Daphnia magna APZ42_028620 (Phosphate carrier protein, mitochondrial)

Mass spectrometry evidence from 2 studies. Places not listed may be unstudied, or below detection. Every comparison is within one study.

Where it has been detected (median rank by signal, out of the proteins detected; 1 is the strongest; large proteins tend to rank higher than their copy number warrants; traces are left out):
gut; rank 55 of 5000 (1 study)
whole body; rank 130 of 4400 (1 study)
whole organism; rank 120 of 2300 (1 study)